## Equus caballus MFAP5, Microfibril associated protein 5 [A0A3Q2HBM1]

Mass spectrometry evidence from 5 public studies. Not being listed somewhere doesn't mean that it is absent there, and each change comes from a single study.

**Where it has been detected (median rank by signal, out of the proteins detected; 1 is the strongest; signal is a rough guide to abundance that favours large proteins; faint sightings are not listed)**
* deep digital flexor tendon — no. 330 of 3900 (1 study)
* superficial digital flexor tendon — no. 390 of 4600 (1 study)
* common digital extensor tendon — no. 400 of 3800 (1 study)
* synovial fluid — no. 240 of 670 (1 study)
* left atrium — no. 510 of 2800 (2 studies, 200 to 820)
* left ventricle — no. 690 of 2700 (1 study)
* right atrium — no. 820 of 3000 (1 study)
* articular cartilage — no. 1500 of 3000 (1 study)